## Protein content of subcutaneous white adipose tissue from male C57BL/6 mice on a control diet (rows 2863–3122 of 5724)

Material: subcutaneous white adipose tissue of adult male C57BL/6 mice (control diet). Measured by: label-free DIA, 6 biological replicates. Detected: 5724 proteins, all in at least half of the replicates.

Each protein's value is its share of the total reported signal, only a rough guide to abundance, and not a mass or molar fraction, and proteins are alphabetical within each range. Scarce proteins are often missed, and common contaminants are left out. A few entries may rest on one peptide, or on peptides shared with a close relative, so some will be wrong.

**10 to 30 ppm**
Abraxas2
Acap2
Acss1
Actr10
Adam10
Adi1
Afap1
Afdn
Alcam
Ampd2
Amy2a5
Ank2
Ano6
Antxr1
Anxa8
Apcs
Arxes1/Arxes2
Ash2l
Ate1
Atg5
Atp2a1
Atp6v1d
Bak1
Bcl10
Bdh1
Birc6
Bloc1s4
Brk1
C1ra
Camk1
Caprin1
Ccar1
Ccdc47
Ccz1
Cd300a
Cd300ld3
Cd81
Cdc16
Cdh5
Chd4
Chkb
Chmp3
Chordc1
Ciao2b
Cnn2
Cnot2
Commd6
Cops5
Coq7
Coq8a
Creld2
Crot
Cryzl1
Cstf2
Ctbs
Ctnnb1
Ctsl
Cutc
Cux1
Cwf19l1
D3Ertd751e
Daglb
Dctn5
Ddx17
Ddx42
Dek
Derl2
Dhtkd1
Dnaja3
Dnajb11
Dnajc5
Dnlz
Drg1
Dtymk
Edc4
Ehbp1l1
Eipr1
Elp1
Emc10
Eps8
Erbin
Etfrf1
Eva1b
Exoc2
Exoc3
Fadd
Fam234a
Fam91a1
Fbxo7
Fcn1
Fkbp11
Fnta
Frmd8
Fut11
Fyco1
G3bp2
Gabarap
Gcat
Gclc
Gnl1
Golt1b
Gon7
Gopc
H2-DMa
Haao
Hectd1
Hnrnpdl
Huwe1
Iba57
Icam2
Idi1
Igfbp4
Ikbke
Ipo8
Irak4
Irf3
Irf9
Jak1
Kdm3b
Kgd4
Kifbp
Lamtor2
Lcat
Lonp2
Lsg1
Lsm8
Ltf
Man2b2
Map1b
Map2k4
Mapre3
Marchf5
Mark2
Mbnl2
Mfge8
Mif4gd
Mindy2
Mon2
Mpc1
Mrpl23
Mrpl37
Mrps26
Mrps28
Mrps34
Mrrf
Mtor
Mtpn
Myd88
Myl9
Myom1
Nat2
Ndrg3
Ndufaf2
Ndufaf7
Nefm
Nfkb1
Nfyc
Nr3c1
Nrip2
Nt5dc1
Nt5e
Nudt12
Numa1
Oxnad1
Palld
Pals2
Pam
Papss1
Parp1
Pcyt2
Pdlim4
Pea15
Pecr
Pfdn1
Pggt1b
Phka2
Pkhd1l1
Plcg1
Plekhf1
Plscr3
Pomp
Ppcs
Ppih
Ppp2r5c
Ppp5c
Prorsd1
Ptges2
Ptk2
Ptp4a2
Ptpn1
Pycr2
Q6PIU9 (Uncharacterized protein FLJ45252 homolog)
Rab12
Rab4b
Rae1
Rbm12
Rcsd1
Rgs19
Ripk1
Rock1
Rpa3
Rtn2
Rtn4ip1
RTRAF
Sart3
Sdcbp
Selenoo
Septin10
Sf3a1
Sgcb
Sh3bgrl2
Shank3
Sirpa
Slc25a17
Slc43a3
Slc8a1
Smg1
Snca
Sp100
Srprb
Sspn
Stambp
Stat2
Stau1
Stk38
Stx4
Stx6
Stxbp1
Stxbp5
Sun2
Supt4h1a/Supt4h1b
Tbc1d5
Tbl2
Tgfbi
Thbs3
Tial1
Timm8b
Tmem65
Tmx2
Tomm40
Tomm5
Tpr
Tra2b
Trim3
Trim32
Txnip
Txnrd2
U2af1
Ubap2l
Ube2l6
Ubl4a
Usp7
Vbp1
Vps28
Washc1
Washc5
Wbp11
Wdr11
Yme1l1
Znf706